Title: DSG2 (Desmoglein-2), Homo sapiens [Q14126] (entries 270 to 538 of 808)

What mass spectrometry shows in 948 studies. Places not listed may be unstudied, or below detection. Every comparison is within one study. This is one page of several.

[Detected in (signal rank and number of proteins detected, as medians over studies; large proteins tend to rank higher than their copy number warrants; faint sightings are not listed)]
• HPNE cells; rank 1400 of 4900 (1 study)
• breast tumor; rank 1300 of 4400 (6 studies, 880 to 1700)
• RCC4 cells; rank 1600 of 6300 (1 study)
• SW480 and SW620 cells; rank 1200 of 3700 (1 study)
• nasal epithelium ALI culture (Homo sapiens with Severe acute respiratory syndrome coronavirus 2); rank 1300 of 4300 (1 study)
• MDA-MB-231 cells; rank 1400 of 4800 (28 studies, middle half 1000 to 2000)
• tumor interstitial fluid; rank 980 of 2200 (1 study)
• glioblastoma stem cells; rank 1000 of 2500 (1 study)
• SNU-423 cells; rank 1700 of 6600 (1 study)
• A431/CCKBR cells; rank 1200 of 3500 (1 study)
• left atrium; rank 1500 of 5300 (1 study)
• pericytes (Homo sapiens with Severe acute respiratory syndrome coronavirus 2); rank 1700 of 6500 (1 study)
• terminal ileum; rank 830 of 1500 (1 study)
• honeycomb cyst airway; rank 1300 of 3500 (1 study)
• Hs 766T cells; rank 1100 of 2400 (2 studies, 950 to 1200)
• colon cancer cells; rank 1700 of 6100 (1 study)
• SW620 cells; rank 1700 of 6500 (5 studies, 1100 to 2600)
• SCC61 cells; rank 1200 of 3300 (1 study)
• SNU-387 cells; rank 1700 of 6300 (2 studies, 9 to 3400)
• drain fluid; rank 740 of 1100 (1 study)
• Caki-2 cells; rank 1200 of 3300 (1 study)
• VL-17A cells; rank 1700 of 6100 (1 study)
• Huh7 cells (Homo sapiens with SARS coronavirus); rank 1800 of 6500 (1 study)
• pericytes (Homo sapiens with Human immunodeficiency virus 1 with Severe acute respiratory syndrome coronavirus 2); rank 1800 of 6500 (1 study)
• HAP1 cells; rank 1900 of 7000 (12 studies, middle half 1100 to 2100)
• lentoid bodies; rank 2100 of 8700 (1 study)
• induced hepatocytes; rank 1700 of 5900 (1 study)
• pancreatic stroma; rank 1000 of 2000 (1 study)
• MDA-MB-468 cells; rank 1800 of 6200 (4 studies, 1300 to 2500)
• H4 neuroglioma cells; rank 1300 of 3500 (1 study)
• urinary bladder; rank 1200 of 3100 (2 studies, 500 to 2000)
• exocrine pancreas parenchyma; rank 1100 of 2500 (1 study)
• cervical squamous cell carcinoma cells; rank 1800 of 6300 (1 study)
• NCI-H1650 cells; rank 1300 of 3300 (1 study)
• SK-BR-3 cells; rank 1700 of 5700 (2 studies, 1200 to 2200)
• 3D intestinal model; rank 740 of 1100 (1 study)
• nasal mucosa; rank 1400 of 4000 (1 study)
• MRC-5 cells (Homo sapiens with Simian adenovirus Y25 with Severe acute respiratory syndrome coronavirus 2); rank 1800 of 5900 (1 study)
• cardiac microtissue; rank 1300 of 3300 (1 study)
• HT-1080 cells; rank 1800 of 6200 (4 studies, 830 to 2900)
• NCI-H292 cells; rank 1000 of 2000 (1 study)
• NIH:OVCAR-3 cells; rank 1600 of 4900 (1 study)
• HEK293 cells; rank 1800 of 6000 (47 studies, middle half 1200 to 2400)
• epithelium overlying fibroblastic foci; rank 1200 of 2500 (1 study)
• olfactory mucosa; rank 1400 of 3300 (1 study)
• MEL202 R625G-DEG cells; rank 2100 of 7900 (1 study)
• gingival crevicular fluid (Homo sapiens with microbial community); rank 1200 of 2500 (1 study)
• epidermis; rank 1100 of 2200 (2 studies, 1100 to 1200)
• 3D intestinal model (Homo sapiens with Entamoeba histolytica); rank 840 of 1200 (1 study)
• kidney tubulointerstitium; rank 2000 of 6800 (1 study)
• iPSC-derived midbrain progenitor cells; rank 2000 of 6700 (1 study)
• SK-OV-3 cells; rank 1500 of 3900 (5 studies, 720 to 1700)
• mesenchymal stem cells; rank 1900 of 6300 (1 study)
• MCF-7 cells; rank 1900 of 5900 (23 studies, middle half 1300 to 2300)
• iPSC-derived retinal pigment epithelium; rank 2100 of 7600 (1 study)
• blastocyst; rank 1900 of 5800 (1 study)
• LM2 cells; rank 2100 of 7400 (1 study)
• OVCAR-8 cells; rank 1900 of 6000 (3 studies, 1100 to 1900)
• Hs 578T cells; rank 1900 of 5600 (2 studies, 1800 to 1900)
• KM12C cells; rank 2100 of 6800 (1 study)
• SUIT-2 cells; rank 1100 of 2100 (1 study)
• SQ20B cells; rank 1400 of 3200 (1 study)
• D283 Med cells; rank 2500 of 9600 (1 study)
• 786-O cells; rank 1200 of 2200 (1 study)
• MRC-5 cells; rank 1800 of 4700 (2 studies, 1600 to 1900)
• endometrium; rank 1600 of 4000 (1 study)
• SK-MEL-147 cells; rank 2300 of 8000 (1 study)
• VCaP cells; rank 2000 of 6300 (2 studies, 1500 to 2600)
• pericytes; rank 2100 of 6500 (1 study)
• placenta; rank 1200 of 2100 (2 studies, 720 to 1600)
• HEK293T cells (Homo sapiens with Severe acute respiratory syndrome coronavirus 2); rank 1900 of 5200 (1 study)
• CaOV3 cells; rank 1900 of 5000 (1 study)
• oral squamous cell carcinoma; rank 1800 of 4600 (1 study)
• mammary epithelial and breast cancer cell lines; rank 1700 of 4300 (1 study)
• Flp-In 293 cells; rank 2300 of 7700 (1 study)
• alveolar type 2 epithelial cells; rank 1400 of 2600 (1 study)
• A375 cells; rank 2100 of 6100 (9 studies, middle half 2000 to 2700)
• epithelial cells; rank 1400 of 2900 (1 study)
• HK-2 cells (Homo sapiens with Severe acute respiratory syndrome coronavirus 2); rank 1800 of 4300 (1 study)
• T47D cells; rank 2000 of 5200 (6 studies, 1200 to 3000)
• RPE1 cells; rank 1800 of 4600 (3 studies, 1700 to 2000)
• triple-negative breast cancer cells; rank 1300 of 2300 (1 study)
• N/TERT keratinocytes; rank 1900 of 4700 (1 study)
• KG-1a cells; rank 2100 of 6000 (1 study)
• BT-474 cells; rank 2100 of 5800 (4 studies, 2000 to 2700)
• surgical drain fluid; rank 1200 of 1700 (1 study)
• kidney cortex; rank 2200 of 6200 (1 study)
• hepatocyte spheroids; rank 1600 of 3100 (2 studies, 960 to 2200)
• pancreatic β-like cell spheroids; rank 1400 of 2400 (1 study)
• astrocytes; rank 2000 of 4800 (2 studies, 1500 to 2400)
• SCC13 cells; rank 1900 of 4400 (1 study)
• Patu-T cells; rank 1500 of 2800 (1 study)
• RKO cells; rank 2100 of 5200 (7 studies, 1300 to 2900)
• intracellular in epithelial cells (Pseudomonas aeruginosa with Homo sapiens); rank 1900 of 4200 (1 study)
• JSQ-3 cells; rank 1700 of 3300 (1 study)
• iPSC-derived podocytes; rank 1700 of 3400 (1 study)
• SK-MEL-28 cells; rank 2400 of 7000 (2 studies, 2200 to 2700)
• bile; rank 1300 of 2000 (2 studies)
• thyroid; rank 1300 of 1900 (1 study)
• MD55A3 cells; rank 2600 of 7700 (1 study)
• MCF7-TR cells; rank 1700 of 3100 (1 study)
• soleus muscle; rank 2300 of 5800 (1 study)
• Huh7 cells (Homo sapiens with Dengue virus); rank 1300 of 1800 (1 study)
• thyroid gland; rank 1900 of 4100 (2 studies, 1800 to 2000)
• AGS cells; rank 2200 of 5300 (3 studies, 840 to 2900)
• bladder cancer cell lines; rank 2100 of 4900 (1 study)
• DAOY cells; rank 2400 of 5900 (2 studies, 2100 to 2600)
• NUGC-4 cells; rank 1500 of 2300 (1 study)
• limbal epithelial stem cells; rank 2000 of 4100 (1 study)
• KBM-7 cells; rank 2700 of 7500 (1 study)
• HLE-B3 cells; rank 2100 of 4600 (1 study)
• pluripotent stem cells; rank 2400 of 5600 (1 study)
• skin; rank 2200 of 5000 (4 studies, 1800 to 2900)
• metastatic tumor; rank 1400 of 2100 (1 study)
• PC-3 cells; rank 2600 of 6600 (8 studies, middle half 2100 to 2900)
• Huh7 cells (Homo sapiens with MERS coronavirus); rank 2700 of 6900 (1 study)
• SKM-1 cells; rank 2500 of 6000 (1 study)
• PC-3 and PC-3M cells; rank 1700 of 2600 (1 study)
• epidermis of skin equivalent; rank 2000 of 3700 (1 study)
• U2OS cells; rank 2400 of 5400 (13 studies, middle half 1700 to 2700)
• 143B cells; rank 2200 of 4500 (1 study)
• kidney organoids; rank 2100 of 3800 (2 studies)
• liver; rank 2300 of 4900 (13 studies, middle half 1900 to 3100)
• bronchoalveolar lavage fluid; rank 1900 of 3200 (2 studies, 1000 to 2800)
• SD-1 cells; rank 2600 of 5700 (1 study)
• SUM159PT cells; rank 2500 of 5600 (5 studies, 1200 to 2900)
• RPMI-8226 cells; rank 2700 of 6200 (2 studies, 1400 to 4000)
• OV231 cells; rank 2900 of 7200 (1 study)
• small airway; rank 1800 of 2600 (1 study)
• hepatocyte-like cells; rank 2000 of 3300 (1 study)
• ERα-CALUX cells; rank 2400 of 4700 (1 study)
• LN-229 cells; rank 1900 of 2900 (1 study)
• OE19 cells; rank 2000 of 3200 (1 study)
• PNT1A cells; rank 2700 of 5300 (1 study)
• kidney tubules; rank 2600 of 5000 (1 study)
• NCI-H2030 cells; rank 3000 of 6500 (2 studies, 1400 to 4500)
• Merkel cell carcinoma xenograft tumor (Homo sapiens with Mus musculus); rank 3800 of 11000 (1 study)
• IGROV1 cells; rank 2700 of 5200 (1 study)
• TT cells; rank 3300 of 8100 (1 study)
• Jurkat cells; rank 3300 of 7700 (5 studies, 880 to 4500)
• THP-1 cells; rank 2900 of 6200 (5 studies, 240 to 3700)
• teratoma; rank 2200 of 3400 (1 study)
• CHME3 cells; rank 2300 of 3800 (1 study)
• kidney; rank 2800 of 5400 (2 studies, 2700 to 2900)
• COR-L24 cells; rank 3500 of 8500 (1 study)
• HEK293A cells; rank 2500 of 4400 (1 study)
• cancer-associated fibroblasts; rank 3100 of 6400 (1 study)
• neural progenitor cells; rank 3400 of 7500 (2 studies, 1700 to 5000)
• hepatocytes; rank 2500 of 4000 (6 studies, 1500 to 3100)
• HCC1937 cells; rank 2500 of 4100 (1 study)
• GAMG cells; rank 3400 of 7000 (2 studies, 2500 to 4200)
• melanoma; rank 3500 of 7400 (2 studies, 2700 to 4300)
• K029A cells; rank 3300 of 6600 (1 study)
• MDA-MB-231-LM2 cells; rank 3100 of 5600 (1 study)
• SW480 cells; rank 3400 of 6900 (7 studies, 470 to 5000)
• K562 cells; rank 3500 of 7200 (12 studies, middle half 2600 to 3800)
• SK-HEP-1 cells; rank 2500 of 3600 (1 study)
• rectal cancer; rank 2600 of 4000 (1 study)
• MIA PaCa-2 cells; rank 3300 of 6100 (5 studies, 910 to 5100)
• PSN1 cells; rank 4000 of 8900 (1 study)
• anterior lens capsule; rank 3100 of 5500 (1 study)
• LUHMES cells; rank 2900 of 4700 (2 studies, 2000 to 3900)
• KURAMOCHI cells; rank 3100 of 5100 (1 study)
• cerebral organoids; rank 3500 of 6500 (6 studies, 1300 to 4800)
• KGN cells; rank 2800 of 4100 (1 study)
• pancreatic stellate cells; rank 2900 of 4200 (1 study)
• WM239A cells; rank 3700 of 7200 (1 study)
• glioma stem cells; rank 4100 of 8500 (2 studies, 2900 to 5300)
• U-87 MG cells; rank 3900 of 7900 (2 studies, 2900 to 4900)
• NB4 cells; rank 3400 of 6000 (1 study)
• osteoblasts; rank 3900 of 7100 (1 study)
• tonsil; rank 3200 of 5000 (1 study)
• 1321N1 cells; rank 4800 of 11000 (1 study)
• SEM cells; rank 4200 of 8100 (1 study)
• SET-2 cells; rank 3600 of 5900 (1 study)
• iPSC-derived neurons; rank 3900 of 6900 (3 studies, 980 to 4600)
• KMS-34 cells; rank 3200 of 4700 (1 study)
• MelJuSo cells; rank 3400 of 5000 (2 studies, 2200 to 4500)
• osteosarcoma cells; rank 4000 of 7100 (1 study)
• OV81.2 cells; rank 4200 of 7200 (1 study)
• iPSC-derived macrophages; rank 4700 of 9100 (1 study)
• iPSC-derived neural cells; rank 4700 of 8300 (1 study)
• Panc-1 cells; rank 4400 of 7200 (4 studies, 3300 to 5600)
• induced neurons; rank 5000 of 8700 (2 studies, 3900 to 6000)
• liver endothelial cells; rank 5000 of 8400 (1 study)
• MEG-01 cells; rank 4900 of 7400 (1 study)
• OPM-2 cells; rank 5200 of 8100 (1 study)
• articular chondrocytes; rank 5000 of 7200 (1 study)
• NALM-6 cells; rank 5600 of 8100 (1 study)
• NCI-H929 cells; rank 5700 of 8500 (1 study)

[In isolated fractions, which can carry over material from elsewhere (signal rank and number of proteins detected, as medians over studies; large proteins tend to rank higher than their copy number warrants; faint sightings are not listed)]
• HCC4011 cells, culture medium; rank 8 of 850 (1 study)
• REH cells, cell surface; rank 22 of 2300 (1 study)
• Man-13 embryonic stem cells, culture medium; rank 23 of 2300 (1 study)
• colorectal cancer organoids, culture medium; rank 48 of 3700 (1 study)
• HEK293T cells, culture medium; rank 32 of 1600 (1 study)
• H1975 cells, culture medium; rank 22 of 640 (1 study)
• Caco-2 cells, membranes; rank 46 of 2600 (1 study)
• pancreatic cancer cell lines, cell surface; rank 57 of 3600 (1 study)
• OVCAR-8 cells, cell surface; rank 37 of 1300 (1 study)
• BxPC-3 cells, culture medium; rank 53 of 2600 (1 study)
• LS1034 cells, culture medium; rank 83 of 5700 (1 study)
• NCI-H358 tumoroids, extracellular matrix extract; rank 62 of 2500 (1 study)
• HaCaT cells, cell surface; rank 41 of 1100 (1 study)
• MM.1S cells, cell surface; rank 78 of 2900 (1 study)
• KM12L4a cells, culture medium; rank 92 of 2700 (1 study)
• A549 cells, early endosomes (Homo sapiens with Influenza A virus); rank 150 of 7400 (1 study)
• pancreatic cancer cell lines, nucleus; rank 100 of 2800 (1 study)
• PANC-1 cells, cell surface; rank 73 of 1400 (1 study)
• HEK293T cells, extracellular vesicles; rank 96 of 2300 (4 studies, 21 to 130)
• induced pluripotent stem cells, culture medium; rank 80 of 1600 (1 study)
• HCC4018 cells, culture medium; rank 78 of 1500 (1 study)
• T128 cells, cell surface; rank 110 of 2800 (1 study)
• keratinocytes, integrin adhesion complexes; rank 81 of 1500 (1 study)
• AsPC-1 cells, culture medium; rank 79 of 1300 (1 study)
• NCI-H2081 cells, culture medium; rank 82 of 1400 (1 study)
• HBEC34-KT cells, culture medium; rank 83 of 1400 (1 study)
• LoVo cells, culture medium; rank 110 of 2100 (1 study)
• PNT2 cells, membranes; rank 130 of 3000 (1 study)
• HaCaT cells, culture medium; rank 89 of 1100 (3 studies, 45 to 130)
• RKO cells, culture medium; rank 130 of 2200 (1 study)
• HCT116 cells, membranes; rank 160 of 3100 (2 studies, 140 to 190)
• HEK293T cells, lysosomes; rank 160 of 2700 (1 study)
• RPMI 8226 cells, cell surface; rank 170 of 2900 (2 studies, 120 to 220)
• trophectoderm stem cells, extracellular vesicles; rank 150 of 2300 (1 study)
• HNSCC cell lines, culture medium; rank 180 of 3000 (1 study)
• EBV B lymphoblastoid cells, cell surface; rank 170 of 2700 (1 study)
• PANC-1 cells, culture medium; rank 150 of 2000 (2 studies, 79 to 210)
• plasma cells, cell surface; rank 190 of 3500 (1 study)
• COLO 205 cells, culture medium; rank 150 of 2200 (1 study)
• MCF10A cells, extracellular vesicles; rank 110 of 1000 (1 study)
• JEG-3 cells, extracellular vesicles (Homo sapiens with Zika virus); rank 140 of 1600 (1 study)
• MDA-MB-231 cells, cell surface; rank 45 of 170 (1 study)
• HCT116 cells, culture medium; rank 170 of 2400 (2 studies, 130 to 210)
• MIA PaCa-2 cells, cell surface; rank 130 of 1300 (1 study)
• A549 cells, late endosomes (Homo sapiens with Influenza A virus); rank 300 of 7200 (1 study)
• A431 cells, culture medium; rank 120 of 1100 (1 study)
• SEM cells, cell surface; rank 180 of 2400 (1 study)
• Expi293F cells, extracellular vesicles; rank 200 of 2900 (1 study)
• HCC4006 cells, culture medium; rank 120 of 850 (1 study)
• NB-19 cells, culture medium; rank 110 of 750 (1 study)
• BxPC-3 cells, extracellular vesicles (Homo sapiens with Rattus norvegicus); rank 130 of 960 (1 study)
• HCT116 cells, mitochondria; rank 220 of 2700 (1 study)
• kidney organoids, cell surface; rank 80 of 350 (1 study)
• pancreatic cancer cell lines, culture medium; rank 240 of 2900 (2 studies, 30 to 460)
• ARH-77 cells, cell surface; rank 220 of 2500 (1 study)
• pancreatic ductal adenocarcinoma cells, secretome; rank 250 of 3100 (1 study)
• HEK293 cells, culture medium; rank 200 of 1900 (2 studies, 190 to 200)
• LNCaP cells, extracellular vesicles; rank 280 of 3800 (1 study)
• 1411H cells, culture medium; rank 140 of 990 (1 study)
• NCI-H358 cells in decellularized lung scaffold, extracellular matrix extract (Homo sapiens with Rattus norvegicus); rank 250 of 3000 (1 study)
• nasal epithelial cells, mucus; rank 290 of 4000 (1 study)
• A549 cells, culture medium; rank 250 of 2900 (2 studies, 180 to 320)
• BxPC-3 cells, extracellular vesicles; rank 120 of 650 (1 study)
• iPSC-derived cardiomyocytes, culture medium; rank 190 of 1500 (1 study)
• JEG-3 cells, extracellular vesicles; rank 200 of 1600 (1 study)
• RPE1 cells, chromatin; rank 340 of 4600 (1 study)
• HT-29 cells, culture medium; rank 230 of 2200 (1 study)
• LoVo cells, extracellular vesicles; rank 230 of 2000 (1 study)
• bronchial epithelial cells, mucus; rank 330 of 4000 (1 study)
• fibroblasts, culture medium; rank 190 of 1300 (1 study)
• brain microvascular endothelial cells, culture medium; rank 230 of 1700 (1 study)
• Huh7 cells, nucleus; rank 370 of 4200 (1 study)
• amniotic fluid, depleted of abundant proteins (Homo sapiens with Human cytomegalovirus); rank 200 of 960 (1 study)
• PC-3 cells, extracellular vesicles; rank 310 of 2300 (2 studies, 250 to 380)
• MIA PaCa-2 cells, culture medium; rank 280 of 1900 (2 studies, 120 to 450)
• colorectal cancer cell lines, culture medium; rank 420 of 4100 (1 study)
• RPE-1 cells, cell-derived extracellular matrix; rank 230 of 1200 (1 study)
• blood plasma, depleted of abundant proteins; rank 240 of 1300 (6 studies, 180 to 510)
• MHCC97L cells, culture medium; rank 230 of 1100 (1 study)